== Proteins of human semitendinosus muscle–tendon junction and patellar tendon tissue, pooled [1-272 of 3000] ==

Tissue was taken from the human semitendinosus muscle–tendon complex, with the muscle portion progressively removed to focus on the myotendinous junction, where contractile force passes from muscle fibres into tendon. Patellar tendon, which contains no muscle, served as a tendon-only comparison. Proteins were extracted sequentially with several buffers and quantified by label-free mass spectrometry. This page pools all of these samples.

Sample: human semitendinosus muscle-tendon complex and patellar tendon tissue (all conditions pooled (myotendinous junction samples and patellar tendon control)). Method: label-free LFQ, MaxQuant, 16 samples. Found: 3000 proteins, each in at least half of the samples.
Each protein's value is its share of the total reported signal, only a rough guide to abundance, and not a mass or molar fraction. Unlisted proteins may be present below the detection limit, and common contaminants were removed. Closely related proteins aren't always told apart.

Albumin (ALB): 5.8%; Myosin-2 (MYH2): 5.1%; Actin, alpha skeletal muscle (ACTA1): 3.7%; Myosin-7 (MYH7): 3%; Creatine kinase M-type (CKM): 2.7%; Myoglobin (MB): 2.5%; Prolargin (PRELP): 2%; Hemoglobin subunit alpha (HBA1): 2%; Glyceraldehyde-3-phosphate dehydrogenase (GAPDH): 1.9%; Titin (TTN): 1.8%; Hemoglobin subunit beta (HBB): 1.7%; Decorin (DCN): 1.7%; Collagen alpha-1(XII) chain (COL12A1): 1.5%; Tropomyosin alpha-3 chain (TPM3): 1.5%; Glycogen phosphorylase, muscle form (PYGM): 1.3%; Fructose-bisphosphate aldolase A (ALDOA): 1.2%; Vimentin (VIM): 1.1%; Fibromodulin (FMOD): 1.1%; Collagen alpha-3(VI) chain (COL6A3): 0.99%; Myosin regulatory light chain 11 (MYL11): 0.97%; Myosin regulatory light chain 2, ventricular/cardiac muscle isoform (MYL2): 0.94%; Neuroblast differentiation-associated protein AHNAK (AHNAK): 0.94%; Beta-enolase (ENO3): 0.91%.
Myosin light chain 1/3, skeletal muscle isoform (MYL1): 0.9%; Collagen alpha-2(I) chain (COL1A2): 0.85%; Sarcoplasmic/endoplasmic reticulum calcium ATPase 1 (ATP2A1): 0.85%; Annexin A2 (ANXA2/ANXA2P2): 0.82%; Tropomyosin beta chain (TPM2): 0.82%; Pyruvate kinase PKM (PKM): 0.79%; Myosin-binding protein C, slow-type (MYBPC1): 0.78%; Myosin-1 (MYH1): 0.68%; Carbonic anhydrase 3 (CA3): 0.68%; Tropomyosin alpha-1 chain (TPM1): 0.67%; Calsequestrin-1 (CASQ1): 0.64%; Alpha-actinin-2 (ACTN2): 0.63%; ATP synthase F(1) complex subunit beta, mitochondrial (ATP5F1B): 0.63%; Cartilage oligomeric matrix protein (COMP): 0.62%; Troponin C, skeletal muscle (TNNC2): 0.58%; Nebulin (NEB): 0.56%; Troponin T, fast skeletal muscle (TNNT3): 0.55%; Actin, cytoplasmic 1 (ACTB): 0.54%; Myosin light chain 3 (MYL3): 0.54%; ATP synthase F(1) complex subunit alpha, mitochondrial (ATP5F1A): 0.52%; Collagen alpha-1(I) chain (COL1A1): 0.5%; Serotransferrin (TF): 0.48%; Four and a half LIM domains protein 1 (FHL1): 0.48%.
Apolipoprotein A-I (APOA1): 0.47%; Myomesin-2 (MYOM2): 0.47%; Triosephosphate isomerase (TPI1): 0.47%; Filamin-C (FLNC): 0.44%; Phosphoglycerate kinase 1 (PGK1): 0.42%; Alpha-1-antitrypsin (SERPINA1): 0.41%; Desmin (DES): 0.4%; Tenascin-X (TNXB): 0.4%; Sarcoplasmic/endoplasmic reticulum calcium ATPase 2 (ATP2A2): 0.39%; Alpha-crystallin B chain (CRYAB): 0.39%; Lumican (LUM): 0.36%; LIM domain-binding protein 3 (LDB3): 0.35%; PDZ and LIM domain protein 5 (PDLIM5): 0.35%; Myocilin (MYOC): 0.35%; Prelamin-A/C (LMNA): 0.35%; Collagen alpha-1(VI) chain (COL6A1): 0.34%; Immunoglobulin heavy constant gamma 1 (IGHG1): 0.33%; Troponin T, slow skeletal muscle (TNNT1): 0.31%; Mimecan (OGN): 0.3%; Histone H4 (H4C1): 0.3%; Heat shock 70 kDa protein 1B (HSPA1B/HSPA1A): 0.29%; Creatine kinase S-type, mitochondrial (CKMT2): 0.29%; Collagen alpha-2(VI) chain (COL6A2): 0.28%.
Cartilage intermediate layer protein 1 (CILP): 0.27%; Thrombospondin-4 (THBS4): 0.26%; Protein S100-A10 (S100A10): 0.26%; Asporin (ASPN): 0.25%; Biglycan (BGN): 0.25%; ADP/ATP translocase 1 (SLC25A4): 0.24%; Aconitate hydratase, mitochondrial (ACO2): 0.24%; Troponin C, slow skeletal and cardiac muscles (TNNC1): 0.24%; Myosin-binding protein C, fast-type (MYBPC2): 0.23%; L-lactate dehydrogenase A chain (LDHA): 0.23%; Filamin-A (FLNA): 0.22%; Annexin A1 (ANXA1): 0.22%; Caveolae-associated protein 1 (CAVIN1): 0.22%; Histone H2B type 1-C/E/F/G/I (H2BC4): 0.21%; Galectin-1 (LGALS1): 0.21%; Isocitrate dehydrogenase [NADP], mitochondrial (IDH2): 0.21%; Malate dehydrogenase, mitochondrial (MDH2): 0.21%; Phosphoglycerate mutase 2 (PGAM2): 0.2%; Angiopoietin-related protein 7 (ANGPTL7): 0.19%; Adenylate kinase isoenzyme 1 (AK1): 0.19%; Cytochrome b-c1 complex subunit 2, mitochondrial (UQCRC2): 0.19%; Trifunctional enzyme subunit alpha, mitochondrial (HADHA): 0.18%; Troponin I, slow skeletal muscle (TNNI1): 0.18%.
Spectrin alpha chain, non-erythrocytic 1 (SPTAN1): 0.18%; Annexin A6 (ANXA6): 0.18%; ATP-dependent 6-phosphofructokinase, muscle type (PFKM): 0.18%; Alpha-enolase (ENO1): 0.17%; Gelsolin (GSN): 0.17%; Histone H2A type 2-C (H2AC20/H2AC18): 0.17%; Immunoglobulin kappa constant (IGKC): 0.17%; Phosphoglucomutase-1 (PGM1): 0.17%; Sarcoplasmic/endoplasmic reticulum calcium ATPase 3 (ATP2A3): 0.16%; Plectin (PLEC): 0.16%; Heat shock protein beta-1 (HSPB1): 0.16%; Cytochrome b-c1 complex subunit 1, mitochondrial (UQCRC1): 0.16%; Myosin light chain 5 (MYL5): 0.16%; Cytochrome c oxidase subunit 4 isoform 1, mitochondrial (COX4I1): 0.16%; Elongation factor 1-alpha 2 (EEF1A2): 0.16%; Clusterin (CLU): 0.15%; Heat shock cognate 71 kDa protein (HSPA8): 0.15%; Annexin A5 (ANXA5): 0.14%; Glucose-6-phosphate isomerase (GPI): 0.13%; Heat shock protein beta-6 (HSPB6): 0.13%; Troponin I, fast skeletal muscle (TNNI2): 0.13%; Collagen alpha-1(XIV) chain (COL14A1): 0.13%; Myosin-9 (MYH9): 0.13%.
Ryanodine receptor 1 (RYR1): 0.13%; Glycogen debranching enzyme (AGL): 0.13%; Sarcalumenin (SRL): 0.12%; NADH-cytochrome b5 reductase 3 (CYB5R3): 0.12%; Non-selective voltage-gated ion channel VDAC1 (VDAC1): 0.12%; Myomesin-1 (MYOM1): 0.12%; Apolipoprotein A-IV (APOA4): 0.12%; Vinculin (VCL): 0.12%; Trifunctional enzyme subunit beta, mitochondrial (HADHB): 0.12%; EH domain-containing protein 2 (EHD2): 0.12%; Myosin-4 (MYH4): 0.12%; Very long-chain specific acyl-CoA dehydrogenase, mitochondrial (ACADVL): 0.11%; Spectrin beta chain, non-erythrocytic 1 (SPTBN1): 0.11%; Alpha-actinin-3 (ACTN3): 0.11%; Tubulin beta-4B chain (TUBB4B): 0.11%; Myozenin-1 (MYOZ1): 0.1%; Alpha-1-acid glycoprotein 1 (ORM1): 0.1%; Cartilage intermediate layer protein 2 (CILP2): 0.1%; Epoxide hydrolase 1 (EPHX1): 0.1%; Complement C3 (C3): 0.1%; Aspartate aminotransferase, cytoplasmic (GOT1): 0.097%; Tubulin alpha-1B chain (TUBA1B/TUBA1A): 0.096%; Tripartite motif-containing protein 72 (TRIM72): 0.096%.
Calsequestrin-2 (CASQ2): 0.096%; Ubiquitin-ribosomal protein eS31 fusion protein (RPS27A): 0.095%; Fatty acid-binding protein, heart (FABP3): 0.095%; Protein S100-A4 (S100A4): 0.093%; Kelch-like protein 41 (KLHL41): 0.093%; Phosphatidylethanolamine-binding protein 1 (PEBP1): 0.092%; NAD(P) transhydrogenase, mitochondrial (NNT): 0.092%; Alpha-2-macroglobulin (A2M): 0.092%; Succinate dehydrogenase [ubiquinone] flavoprotein subunit, mitochondrial (SDHA): 0.089%; Thrombospondin-1 (THBS1): 0.089%; Transthyretin (TTR): 0.088%; Protein disulfide-isomerase (P4HB): 0.086%; Myotilin (MYOT): 0.086%; MICOS complex subunit MIC60 (IMMT): 0.086%; TPM4: 0.085%; Peroxiredoxin-6 (PRDX6): 0.085%; Caveolin-1 (CAV1): 0.084%; PDZ and LIM domain protein 3 (PDLIM3): 0.083%; Malate dehydrogenase, cytoplasmic (MDH1): 0.082%; 14-3-3 protein gamma (YWHAG): 0.081%; Cofilin-2 (CFL2): 0.081%; Protein S100-A6 (S100A6): 0.08%; Cytochrome c oxidase subunit 2 (MT-CO2): 0.08%.
Superoxide dismutase [Mn], mitochondrial (SOD2): 0.08%; Cytochrome b-c1 complex subunit Rieske, mitochondrial (UQCRFS1): 0.079%; Transforming growth factor-beta-induced protein ig-h3 (TGFBI): 0.077%; Dysferlin (DYSF): 0.077%; Hemopexin (HPX): 0.076%; Lactadherin (MFGE8): 0.076%; Non-selective voltage-gated ion channel VDAC3 (VDAC3): 0.075%; Alpha-actinin-4 (ACTN4): 0.075%; 14-3-3 protein epsilon (YWHAE): 0.074%; Aspartate aminotransferase, mitochondrial (GOT2): 0.073%; Protein disulfide-isomerase A3 (PDIA3): 0.072%; Dihydropyrimidinase-related protein 2 (DPYSL2): 0.071%; Heat shock protein HSP 90-beta (HSP90AB1): 0.071%; Myc box-dependent-interacting protein 1 (BIN1): 0.07%; Cadherin-13 (CDH13): 0.067%; NADH-cytochrome b5 reductase 1 (CYB5R1): 0.067%; Tenascin (TNC): 0.067%; Sodium/potassium-transporting ATPase subunit alpha-2 (ATP1A2): 0.067%; ATP synthase peripheral stalk subunit b, mitochondrial (ATP5PB): 0.067%; Superoxide dismutase [Cu-Zn] (SOD1): 0.064%; AMP deaminase 1 (AMPD1): 0.063%; Aldehyde dehydrogenase 1A1 (ALDH1A1): 0.063%; 2-oxoglutarate dehydrogenase complex component E1 (OGDH): 0.062%.
Moesin (MSN): 0.061%; Fibrinogen alpha chain (FGA): 0.06%; CDGSH iron-sulfur domain-containing protein 1 (CISD1): 0.059%; Histone H3.3 (H3-3A/H3-4/H3-5): 0.059%; Aldo-keto reductase family 1 member B1 (AKR1B1): 0.058%; Calnexin (CANX): 0.057%; ATP synthase F(1) complex subunit gamma, mitochondrial (ATP5F1C): 0.057%; Peroxiredoxin-2 (PRDX2): 0.057%; Reticulon-4 (RTN4): 0.056%; NADH-ubiquinone oxidoreductase 75 kDa subunit, mitochondrial (NDUFS1): 0.055%; Cytochrome c oxidase subunit 5A, mitochondrial (COX5A): 0.054%; Histone H1.4 (H1-4/H1-3): 0.054%; Heterogeneous nuclear ribonucleoproteins A2/B1 (HNRNPA2B1): 0.054%; Endoplasmic reticulum chaperone BiP (HSPA5): 0.054%; Dystrophin (DMD): 0.054%; Glycerol-3-phosphate dehydrogenase [NAD(+)], cytoplasmic (GPD1): 0.054%; Dihydropyrimidinase-related protein 3 (DPYSL3): 0.053%; Integrin beta-1 (ITGB1): 0.053%; Glutathione S-transferase Mu 2 (GSTM2): 0.053%; Immunoglobulin lambda constant 2 (IGLC2/IGLC6): 0.053%; Parkinson disease protein 7 (PARK7): 0.052%; Fumarate hydratase, mitochondrial (FH): 0.052%; ATP synthase peripheral stalk subunit F6, mitochondrial (ATP5PF): 0.051%.
Cytochrome c1, heme protein, mitochondrial (CYC1): 0.051%; Antithrombin-III (SERPINC1): 0.051%; Citrate synthase, mitochondrial (CS): 0.05%; Pyruvate dehydrogenase E1 component subunit alpha, somatic form, mitochondrial (PDHA1): 0.05%; Basement membrane-specific heparan sulfate proteoglycan core protein (HSPG2): 0.05%; Hydroxyacyl-coenzyme A dehydrogenase, mitochondrial (HADH): 0.05%; High mobility group protein B1 (HMGB1/HMGB1P1): 0.049%; Dolichyl-diphosphooligosaccharide--protein glycosyltransferase subunit 1 (RPN1): 0.049%; Peroxiredoxin-1 (PRDX1): 0.049%; Dihydrolipoyl dehydrogenase, mitochondrial (DLD): 0.048%; Galectin-3 (LGALS3): 0.048%; Talin-1 (TLN1): 0.048%; Non-selective voltage-gated ion channel VDAC2 (VDAC2): 0.048%; Acetyl-CoA acetyltransferase, mitochondrial (ACAT1): 0.048%; Glutamine amidotransferase-like class 1 domain-containing protein 3, mitochondrial (GATD3): 0.048%; UTP--glucose-1-phosphate uridylyltransferase (UGP2): 0.048%; Protein NipSnap homolog 2 (NIPSNAP2): 0.048%; Transmembrane protein 43 (TMEM43): 0.047%; Fibrinogen gamma chain (FGG): 0.047%; Cytochrome b-c1 complex subunit 7 (UQCRB): 0.047%; Annexin A4 (ANXA4): 0.047%; Cytochrome c oxidase subunit 6C (COX6C): 0.047%; Perilipin-4 (PLIN4): 0.047%.
NADH dehydrogenase [ubiquinone] iron-sulfur protein 2, mitochondrial (NDUFS2): 0.046%; Alpha-actinin-1 (ACTN1): 0.046%; Flavin reductase (NADPH) (BLVRB): 0.046%; Electrogenic aspartate/glutamate antiporter SLC25A12, mitochondrial (SLC25A12): 0.046%; NADH dehydrogenase [ubiquinone] 1 alpha subcomplex subunit 9, mitochondrial (NDUFA9): 0.046%; Vitamin D-binding protein (GC): 0.046%; Histone-lysine N-methyltransferase SMYD1 (SMYD1): 0.044%; Myosin light polypeptide 6 (MYL6): 0.043%; CD9 antigen (CD9): 0.042%; Pigment epithelium-derived factor (SERPINF1): 0.042%; Alpha-1-antichymotrypsin (SERPINA3): 0.042%; 2,4-dienoyl-CoA reductase [(3E)-enoyl-CoA-producing], mitochondrial (DECR1): 0.042%; Immunoglobulin heavy constant gamma 2 (IGHG2): 0.042%; 14-3-3 protein zeta/delta (YWHAZ): 0.041%; Calmodulin-3 (CALM3/CALM2/CALM1): 0.041%; Tropomyosin alpha-4 chain (TPM4): 0.04%; Acyl-CoA-binding protein (DBI): 0.04%; Heterogeneous nuclear ribonucleoprotein A3 (HNRNPA3): 0.04%; Alpha-2-HS-glycoprotein (AHSG): 0.04%; Dystroglycan 1 (DAG1): 0.04%; Caldesmon (CALD1): 0.04%; Transitional endoplasmic reticulum ATPase (VCP): 0.04%; Protein kinase C and casein kinase substrate in neurons protein 3 (PACSIN3): 0.039%.
Apolipoprotein B-100 (APOB): 0.039%; Myosin-3 (MYH3): 0.039%; Prenylcysteine oxidase 1 (PCYOX1): 0.039%; Cysteine and glycine-rich protein 3 (CSRP3): 0.039%, detected in 15 of 16; Calreticulin (CALR): 0.039%; 60 kDa heat shock protein, mitochondrial (HSPD1): 0.039%; Elongation factor 2 (EEF2): 0.038%; Plastin-3 (PLS3): 0.038%; Ras GTPase-activating-like protein IQGAP1 (IQGAP1): 0.038%; Clathrin heavy chain 1 (CLTC): 0.038%; Ankyrin repeat domain-containing protein 2 (ANKRD2): 0.038%; Elongation factor Tu, mitochondrial (TUFM): 0.038%; Immunoglobulin heavy constant alpha 1 (IGHA1): 0.038%; Complement factor H (CFH): 0.037%; Heat shock protein HSP 90-alpha (HSP90AA1): 0.037%; Fibulin-1 (FBLN1): 0.037%; Amine oxidase [copper-containing] 3 (AOC3): 0.037%; Stress-70 protein, mitochondrial (HSPA9): 0.037%; Cytochrome c oxidase subunit 5B, mitochondrial (COX5B): 0.037%.

The most abundant proteins mix two tissues: sarcomeric and muscle metabolic proteins such as fast and slow myosins, skeletal actin, creatine kinase, myoglobin and titin, alongside tendon matrix components such as prolargin, decorin, fibromodulin, COMP and collagens I, VI and XII. Albumin, hemoglobin, transferrin and apolipoprotein A-I rank high because the tissue holds blood. Since the pool combines junction samples with differing muscle content and muscle-free tendon, the balance between muscle and matrix proteins reflects the sample mix rather than any single tissue.